Cryab – Alpha-crystallin B chain, Rattus norvegicus

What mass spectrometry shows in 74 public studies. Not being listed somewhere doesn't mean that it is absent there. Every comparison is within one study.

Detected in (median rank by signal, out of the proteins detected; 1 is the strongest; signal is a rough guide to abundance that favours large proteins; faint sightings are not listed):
* left atrium [rank 32 of 5600 (1 study)]
* left ventricle [rank 33 of 5400 (1 study)]
* right atrium [rank 35 of 5700 (1 study)]
* cardiomyocytes [rank 33 of 3500 (4 studies, 27 to 200)]
* cardiac fibroblasts [rank 31 of 2800 (1 study)]
* right ventricle [rank 38 of 3200 (2 studies, 30 to 46)]
* heart [rank 44 of 2100 (14 studies, middle half 39 to 65)]
* heart left ventricle [rank 56 of 3000 (6 studies, 33 to 94)]
* heart ventricle [rank 60 of 2100 (1 study)]
* atrial cardiomyocytes [rank 89 of 4400 (1 study)]
* muscle [rank 78 of 1400 (1 study)]
* skeletal muscle [rank 110 of 2600 (2 studies, 72 to 140)]
* plantaris muscle [rank 89 of 1100 (1 study)]
* cochlea [rank 190 of 2000 (1 study)]
* cerebellar white matter [rank 400 of 4900 (1 study)]
* cardiomyocyte-neuron co-culture [rank 290 of 2500 (1 study)]
* trigeminal ganglion [rank 480 of 4800 (1 study)]
* astrocytes [rank 420 of 2200 (2 studies, 170 to 680)]
* kidney [rank 700 of 5100 (5 studies, 340 to 3800)]
* tibialis anterior muscle [rank 260 of 640 (1 study)]
* retina [rank 250 of 520 (2 studies, 220 to 280)]
* gastrocnemius muscle [rank 240 of 400 (1 study)]
* kidney tubules [rank 1000 of 5900 (1 study)]
* bone marrow mesenchymal stromal cells [rank 1100 of 7300 (1 study)]
* urine [rank 590 of 1900 (1 study)]
* glomerulus [rank 1100 of 6200 (1 study)]
* colon [rank 640 of 1800 (1 study)]
* cerebrospinal fluid [rank 540 of 990 (1 study)]
* lung [rank 1300 of 5100 (3 studies, 580 to 1500)]
* spinal cord [rank 1400 of 5500 (4 studies, 480 to 3200)]
* cerebellum molecular layer [rank 1500 of 5100 (1 study)]
* spinal dorsal horn [rank 890 of 1700 (1 study)]
* brain [rank 1300 of 3400 (6 studies, 760 to 2300)]
* neocortex [rank 1600 of 3300 (1 study)]
* cerebral cortex [rank 1700 of 3900 (1 study)]
* frontal cortex [rank 2200 of 4800 (1 study)]
* hippocampus [rank 2100 of 4200 (6 studies, 980 to 3900)]
* lateral septum [rank 2000 of 3800 (1 study)]
* primitive heart tube [rank 2900 of 7100 (1 study)]
* nucleus accumbens [rank 3200 of 5900 (2 studies, 2700 to 3800)]
* Sertoli cells [rank 2800 of 4400 (1 study)]
* heart primordium [rank 3900 of 7200 (1 study)]
* neurointermediate lobe of pituitary [rank 4700 of 6800 (1 study)]

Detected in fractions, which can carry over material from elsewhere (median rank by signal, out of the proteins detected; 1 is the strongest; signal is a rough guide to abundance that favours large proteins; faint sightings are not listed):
* heart, mitochondria [rank 94 of 790 (1 study)]
* right ventricle, mitochondria [rank 220 of 2500 (1 study)]
* L6 myoblasts, membranes [rank 600 of 6200 (1 study)]

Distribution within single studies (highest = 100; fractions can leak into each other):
* heart 100, skeletal muscle 49, kidney 3, lung 1, down to spleen 1
* skeletal muscle 100, kidney 31, lung 6, testis 1

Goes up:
* colon tissue of rats; TNBS-induced ulcerative colitis vs untreated control: 1.6× (n=3)
* frontal cortex of 30-week-old rats; spontaneously hypertensive vs Wistar Kyoto rats, both 30 weeks old: 2.2× (n=4)
* frontal cortex of 40-week-old rats; spontaneously hypertensive vs Wistar Kyoto rats, both 40 weeks old: 2.4× (n=4)
* left ventricle myocardium of adult Wistar rats; supravalvar aortic stenosis vs sham control, both sedentary: 1.7× (n=10)
* membrane-enriched fraction of rat L6 myoblast cell line differentiated into myotubes; 1 day of differentiation vs undifferentiated myoblasts: 1.5× (n=3)
* membrane-enriched fraction of rat L6 myoblast cell line differentiated into myotubes; 3 days of differentiation vs undifferentiated myoblasts: 1.7× (n=3)
* membrane-enriched fraction of rat L6 myoblast cell line differentiated into myotubes; 7-day myotubes vs undifferentiated myoblasts: 2× (n=3)

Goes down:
* hippocampus of 8.5-month-old male rats; NHE6 knockout vs wild type: 1.3× (n=7)
* primary cells from DMBA-induced mammary tumours of female Wistar rats, expanded in culture; 3D spheroid culture vs 2D monolayer culture: 3.2× (n=5)

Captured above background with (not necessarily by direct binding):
* RFP-Trap pull-downs from neonatal rat ventricular myocytes; PDE2A2-mCherry pull-down vs mCherry alone: 2.2× (n=3)
* RFP-Trap pull-downs from neonatal rat ventricular myocytes; PDE3A1-mCherry pull-down vs mCherry alone: 2.3× (n=3)

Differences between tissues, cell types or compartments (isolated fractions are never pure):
* Rattus norvegicus; C6 glioma cells vs astrocytes: quantified only in Astrocytes alone (n=11)
* Rattus norvegicus; kidney vs lung: 5.7× higher (n=8, technical repeats)
* heart tissue of rats; left atrium vs left ventricle: 1.6× lower (n=3)
* Rattus norvegicus; lung vs kidney: 5.6× lower (n=4)
* Rattus norvegicus; skeletal muscle vs liver, both fresh frozen: quantified only in muscle frozen (n=4)
* Rattus norvegicus; leg muscle vs kidney: 3.4× higher (n=4)
* Rattus norvegicus; testis vs kidney: 120× lower (n=4)